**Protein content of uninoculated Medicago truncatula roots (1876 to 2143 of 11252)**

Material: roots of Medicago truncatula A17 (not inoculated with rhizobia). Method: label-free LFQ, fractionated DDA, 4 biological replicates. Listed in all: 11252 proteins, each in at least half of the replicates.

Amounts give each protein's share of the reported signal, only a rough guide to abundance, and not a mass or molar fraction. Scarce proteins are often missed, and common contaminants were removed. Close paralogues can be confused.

id	protein name	amount (%)
25490146	Putative tryptophan--tRNA ligase	0.012
A0A072UEI2	Calcium-transporting ATPase	0.012
11407110	Cinnamoyl-CoA reductase-like protein	0.012
25501479	Alpha-glucan water dikinase	0.012
MTR_4g117660	Amine oxidase	0.012
25489849	Nucleotide/sugar transporter family protein	0.012
MTR_1g094620	Transmembrane amino acid transporter family protein	0.012
A0A072VY12	Ubiquitin carboxyl-terminal hydrolase	0.012
25482055	Porin/voltage-dependent anion-selective channel protein	0.012
11429115	Nuclear cap-binding protein	0.012
25493594	ATP-dependent Clp protease proteolytic subunit	0.012
G7KRM5	Pyrroline-5-carboxylate reductase	0.012
A0A072UPG4	Poly(U)-specific endoribonuclease-B-like protein	0.012
25493685	31 kDa ribonucleoprotein	0.012
25501741	60S ribosomal protein L17A	0.012
11416368	Cytosolic Fe-S cluster assembly factor NBP35	0.012
A0A072U3F3	LRR receptor-like Serine/Threonine-kinase RKF3, putative	0.012
25486882	Eukaryotic aspartyl protease family protein	0.012
25487914	Peroxidase	0.012
11425862	Perchloric acid soluble translation inhibitor-like protein	0.012
25485955	General regulatory factor 2	0.012
11421678	SPFH domain/band 7 family protein	0.012
11416523	Putative amino acid transporter, transmembrane domain-containing protein	0.012
25494497	Chalcone and stilbene synthase family protein	0.012
25479542	Heat shock protein 81-2	0.012
MTR_5g005100	Vacuolar-sorting receptor-like protein	0.012
11415328	Putative major facilitator, sugar transporter, major facilitator superfamily	0.012
25500326	NADH-ubiquinone oxidoreductase 10.5 kDa subunit	0.012
A0A072TPZ0	ARF GTPase activator	0.012
11424645	Drug resistance transporter-like ABC domain protein	0.012
G7JGV7	Glycerol kinase-like protein	0.012
25486003	Uncharacterized protein	0.012
25495731	Putative nucleotide-binding alpha-beta plait domain-containing protein	0.012
B7FKE2	Carbamoylphosphate synthase small subunit	0.012
25496142	3-oxo-5-alpha-steroid 4-dehydrogenase family protein	0.012
11428372	ADP-ribosylation factor-like protein A1D	0.012
25489047	LBP/BPI/CETP family, carboxy-terminal domain protein	0.012
11419914	Developmentally regulated GTP-binding protein	0.012
A0A072UJY1	ABC transporter family protein	0.012
B7FM94	Eukaryotic translation initiation factor 5A	0.012
25496020	Pyruvate kinase	0.012
11414964	Glycine-rich protein	0.012
MTR_7g024460	Protein-serine/threonine kinase	0.012
11417031	Annexin	0.012
11430732	Auxin transporter BIG	0.012
G7K315	Dihydropyrimidinase	0.012
11420916	Cysteine proteinase inhibitor	0.012
11425222	Developmentally regulated GTP-binding protein	0.012
25485465	Lipid phosphate phosphatase-like protein	0.012
25501008	4-hydroxy-tetrahydrodipicolinate synthase	0.012
11417445	OSBP(Oxysterol-binding protein)-related protein 4C	0.012
A0A072VKL5	S-adenosylmethionine synthase	0.012
11433138	Non-green plastid inner envelope membrane protein	0.012
11405458	Serine hydroxymethyltransferase	0.012
25499700	Hexosyltransferase	0.012
25492726	Glycosyltransferase	0.012
25498582	Glycoprotein family protein	0.012
25491350	ADP,ATP carrier protein	0.012
11414550	40S ribosomal S3-like protein	0.012
11438594	Putative	0.012
G7IC96	Cysteinyl-tRNA synthetase	0.012
11419286	MLO-like protein	0.012
25484858	Putative transcription factor WD40-like family	0.012
25489759	Thioredoxin M-type protein	0.012
psbB	Photosystem II CP47 reaction center protein	0.012
Q2HTY1	FAD-dependent pyridine nucleotide-disulphide oxidoreductase	0.012
25485157	40S ribosomal protein S3a	0.012
11430168	Homotetrameric cytidine deaminase	0.012
11444700	Phospholipase A1	0.012
G7KFF7	Serine/Threonine kinase family protein	0.012
MTR_2g102435	Amino-terminal acetyltransferase, putative	0.012
11411720	Plant invertase/pectin methylesterase inhibitor	0.012
11441719	Peroxiredoxin	0.012
G7K8J3	Peptide methionine sulfoxide reductase family protein	0.012
11445860	Serine hydroxymethyltransferase	0.012
11419634	Signal recognition particle 54 kDa protein	0.012
11431505	CGS1 mRNA stability protein	0.012
11435521	Damaged DNA-binding protein 1A	0.012
MTR_2g099950	Cell-wall invertase	0.012
11441678	Calcium-dependent lipid-binding (CaLB domain) family protein	0.012
G7L1U8	Peptide-N(4)-(N-acetyl-beta-glucosaminyl)asparagine amidase	0.012
A2SXR2	Uricase	0.012
11426473	Putative prolyl oligopeptidase	0.012
11420425	Cinnamyl alcohol dehydrogenase-like protein	0.012
11430464	Cleft lip and palate transmembrane protein	0.012
11423151	Putative transcription factor WD40-like family	0.012
G7LH37	Aspartokinase-homoserine dehydrogenase	0.012
G7JU06	Phosphoglycerate mutase family protein	0.012
25491725	Peroxidase	0.011
G7KJE7	Sesquiterpene synthase	0.011
11411394	Aspartate aminotransferase family protein	0.011
A0A072URW6	GDP-fucose protein O-fucosyltransferase	0.011
11427313	ER membrane protein complex subunit-like protein	0.011
G7ILA2	Phosphatidylserine decarboxylase proenzyme 2	0.011
G7K8J5	Ubiquitin-40S ribosomal protein S27a	0.011
25486289	Photosystem I reaction center subunit III	0.011
11429897	Major intrinsic protein	0.011
11426052	RNA-binding LUC7-like protein	0.011
11429971	Putative major facilitator superfamily domain-containing protein	0.011
25486233	Putative SEP domain-containing protein	0.011
11434980	Calcium-binding EF hand protein	0.011
MTR_4g070910	NOP56-like pre RNA processing ribonucleoprotein	0.011
MTR_4g083150	Putative nucleotide-binding alpha-beta plait domain, nuclear transport factor 2, NTF2-like protein	0.011
25484926	Glycerol-3-phosphate dehydrogenase	0.011
25491429	Dirigent protein	0.011
G7IPB4	NADH-ubiquinone oxidoreductase complex I, 21 kDa subunit	0.011
25484514	Histone deacetylation protein Rxt3	0.011
MTR_8g090125	Calcium-transporting ATPase	0.011
A0A072VM79	Serine/Threonine kinase family protein	0.011
I3SD26	Albumin-2 protein	0.011
G7JPY4	Delta-1-pyrroline-5-carboxylate dehydrogenase	0.011
11405627	Ammonium transporter	0.011
25499598	Exocyst complex component	0.011
11430831	Pre-mRNA-processing factor 39	0.011
G7ZVT5	Putative tryptophan--tRNA ligase	0.011
11406098	Cysteine-rich RLK (Receptor-like kinase) protein	0.011
11438307	MACPF domain protein	0.011
A0A072UES6	Folylpolyglutamate synthase	0.011
A0A072U1J2	Putative FMN-binding split barrel	0.011
11419130	Light-harvesting complex I chlorophyll A/B-binding protein	0.011
11429823	Vacuolar protein sorting-associated protein 29	0.011
25493043	Apoptosis inhibitory protein 5 (API5)	0.011
25492980	Appr-1-P processing enzyme family protein	0.011
CYP92A29	Cytochrome P450 family monooxygenase	0.011
11427502	DEAD-box ATP-dependent RNA helicase-like protein	0.011
G7K0G4	Flavonol synthase/flavanone 3-hydroxylase	0.011
11421609	Cinnamyl alcohol dehydrogenase-like protein	0.011
11429899	DEAD-box ATP-dependent RNA helicase-like protein	0.011
B7FJ16	Oxygen-evolving enhancer protein 2	0.011
25500193	Putative Zinc finger, U1-type, SF3A2 domain-containing protein	0.011
11417930	3-ketoacyl-CoA thiolase 2, peroxisomal-like protein	0.011
25486094	Extracellular dermal glycoprotein	0.011
25490220	Mitogen-activated protein kinase	0.011
11446508	UBX domain-containing protein	0.011
25502012	SUMO-activating enzyme 1A transcript protein	0.011
25483835	Alpha/beta fold hydrolase	0.011
11413719	Glutathione S-transferase, amino-terminal domain protein	0.011
25492086	Secretory carrier-associated membrane protein	0.011
25488954	Calmodulin-domain kinase CDPK protein	0.011
MTR_7g009820	Polyvinylalcohol dehydrogenase-like protein	0.011
G7KBM8	Actin-related protein ARP4	0.011
A0A072VAF0	Protein DETOXIFICATION	0.011
25491722	Peroxidase	0.011
25484474	Pyruvate kinase	0.011
25501373	Putative pyroglutamyl-peptidase I	0.011
25484543	Uncharacterized protein	0.011
A0A072V8I6	Putative carboxylesterase	0.011
25495155	50S ribosomal protein L7/L12	0.011
11405818	Glutathione S-transferase	0.011
MTR_2g009110	Splicing factor 3B subunit 1	0.011
11413122	Aldose 1-epimerase	0.011
11429530	40S ribosomal protein S19-1	0.011
25493692	OTU-like cysteine protease	0.011
25485356	Putative transferase	0.011
G7KZC5	Nod factor-binding lectin-nucleotide phosphohydrolase	0.011
25486199	Peroxisomal membrane 22 kDa (Mpv17/PMP22) family protein	0.011
A0A072TXQ6	Phosphoglucan phosphatase LSF1	0.011
MTR_8g063380	Vacuolar sorting-associated-like protein	0.011
11429504	60S ribosomal protein L13a	0.011
11431985	Protein arginine N-methyltransferase	0.011
11426593	Acetolactate synthase, small subunit	0.011
11437314	Multiprotein bridging factor 1b-like protein	0.011
MTR_4g128750	CAP, cysteine-rich secretory protein, antigen 5	0.011
11445417	Putative small GTPase superfamily, P-loop containing nucleoside triphosphate hydrolase	0.011
SK1	Stress kinase	0.011
G7LF14	Eukaryotic aspartyl protease family protein	0.011
MTR_6g066250	Small nuclear ribonucleoprotein G	0.011
G7IYB2	DUF543 domain protein	0.011
25487162	Ribokinase	0.011
11406269	Carnitine/acylcarnitine carrier-like protein	0.011
G7I2B1	Mannose-P-dolichol utilization defect 1 protein homolog	0.011
11439071	Putative short-chain dehydrogenase/reductase SDR	0.011
11410839	Casein kinase	0.011
11443524	Acyl-peptide hydrolase-like protein	0.011
11442633	GRAM domain protein/ABA-responsive-like protein	0.011
11432032	DnaJ heat shock family protein	0.011
11436699	Cytochrome P450 family 71 protein	0.011
25484325	Poly(RC)-binding-like protein	0.011
MTR_7g116150	Calcium-binding EF-hand protein	0.011
11427568	Eukaryotic translation initiation factor 5	0.011
11426996	Enhanced disease susceptibility protein	0.011
11435335	Putative small GTPase superfamily, P-loop containing nucleoside triphosphate hydrolase	0.011
11428420	Ribosomal protein	0.011
11428337	Peroxidase	0.011
11431251	Cysteine proteinase inhibitor	0.011
11425396	EARLY responsive TO dehydration protein, putative	0.011
25492711	4-hydroxy-3-methylbut-2-enyl diphosphate reductase	0.011
25497037	Activator of Hsp90 ATPase, amino-terminal protein	0.011
11443699	Acyl-coenzyme A oxidase	0.011
G7KCK0	Peroxisomal adenine nucleotide carrier 1	0.011
25491380	Amino-terminal acetyltransferase, putative	0.011
25500740	Grave disease carrier protein	0.011
MTR_4g084320	Surface antigen family protein, putative	0.011
ccd1	Carotenoid 9,10(9,10)-cleavage dioxygenase 1	0.011
MTR_3g098980	Omega-hydroxypalmitate O-feruloyl transferase	0.011
SEO-F4	Putative sieve element occlusion	0.011
11442989	Signal recognition particle subunit SRP68	0.011
11442569	Proteasome subunit beta	0.011
G7J7Y6	Global transcription factor	0.011
25493385	Double-stranded DNA-binding-like protein	0.011
11420685	Protein transport protein SEC23	0.011
11408928	PPR containing plant protein	0.011
11428500	Formyltetrahydrofolate deformylase	0.011
11429980	N-acetylglutamate kinase	0.011
25488855	Cyclin-dependent kinase C-2	0.011
G7I6U6	Heme oxygenase-like, multi-helical protein	0.011
11444998	ABC transporter B family protein	0.011
11418263	Kunitz type trypsin inhibitor / miraculin	0.011
G7J0U5	Alpha-N-acetylglucosaminidase family protein	0.011
G7JIF0	AAA-type ATPase family protein	0.011
11439453	Pantothenate kinase 2	0.011
11422305	Dihydrolipoamide dehydrogenase	0.011
htn1	Putative major facilitator, sugar transporter, major facilitator superfamily	0.011
25491098	Glutathione S-transferase, amino-terminal domain protein	0.011
B7FHF4	Ribosomal protein L19	0.011
25499808	NADP-dependent alkenal double bond reductase	0.011
11410435	Methyltransferase	0.011
11444713	Plant/MOJ9-14 protein	0.011
25484908	Peptidyl-prolyl cis-trans isomerase	0.011
11426884	Small nuclear ribonucleoprotein Sm D3	0.011
CCAMK	Calcium and calcium/calmodulin-dependent serine/threonine-protein kinase DMI-3	0.011
25486807	Acyl-activating enzyme 17, peroxisomal protein, putative	0.011
11430222	40S ribosomal protein S26	0.011
A0A072TLX8	Cell-wall invertase	0.011
11436682	Putative chromatin regulator PHD family	0.011
11442613	Pectinesterase/pectinesterase inhibitor	0.011
25486813	Carboxy-terminal TIM barrel domain enolase	0.011
25499268	ENTH/VHS/GAT family protein	0.011
MTR_7g082640	Lipid transfer protein	0.011
11429920	NADH dehydrogenase [ubiquinone] 1 alpha subcomplex subunit 1	0.011
25481899	Glucan endo-1,3-beta-glucosidase-like protein	0.011
25482152	FACT complex subunit SSRP1	0.011
11430578	Aldo/keto reductase family oxidoreductase	0.011
G7LDY1	Putative major facilitator, sugar transporter, major facilitator superfamily	0.011
MTR_8g468530	Ubiquitin-conjugating enzyme	0.011
A0A072VRV4	Lipid phosphate phosphatase-like protein	0.011
G7J7Y2	Putative small GTPase superfamily, P-loop containing nucleoside triphosphate hydrolase	0.011
A2Q324	Epoxide hydrolase	0.011
11419187	Polyadenylate-binding protein	0.011
11438128	Bile acid:sodium symporter	0.011
11422604	26S proteasome regulatory particle non-ATPase subunit 8	0.011
11410058	Lon protease homolog, mitochondrial	0.011
MTR_3g073590	Electron carrier/protein disulfide oxidoreductase	0.011
MTR_1g102650	Trafficking protein particle complex subunit-like protein	0.011
MTR_0002s1060	Glycoside hydrolase family 18 protein	0.011
11417104	NADH-ubiquinone oxidoreductase 10.5 kDa subunit	0.011
11443646	Putative translocon-associated protein (TRAP), alpha subunit	0.011
11439974	Putative tripeptidyl-peptidase II	0.011
11443842	Eukaryotic translation initiation factor 4E	0.011
A0A072U4E4	Ion channel regulatory protein UNC-93	0.011
11408538	Caffeic acid O-methyltransferase	0.01
MTR_5g092720	OTU-like cysteine protease	0.01
25484726	Peptidyl-prolyl cis-trans isomerase	0.01
25497928	Putative thioredoxin-like ferredoxin	0.01
25491591	NAD(P)-binding rossmann-fold protein	0.01
G7KKX1	Putative K domain-containing protein	0.01
11426549	Pleckstrin-like (PH) domain protein	0.01
A0A072V6T3	Gamma-soluble NSF attachment protein	0.01
G7JHQ3	2OG-Fe(II) oxygenase family oxidoreductase	0.01
25502255	Putative xaa-Pro dipeptidase	0.01
11438282	Eukaryotic translation initiation factor 3 subunit H	0.01
MTR_8g076210	Serine carboxypeptidase S28 family protein	0.01
11420053	ABA-responsive protein	0.01
11446715	Putative plant SNARE-like protein	0.01
A0A072VEL9	Acyl:CoA ligase	0.01
A0A072V1I2	Expansin	0.01
MTR_8g035900	NADH-ubiquinone oxidoreductase 19 kDa subunit family protein	0.01
A0A072TUY7	Putative transcription factor ssDNA-binding-TF family	0.01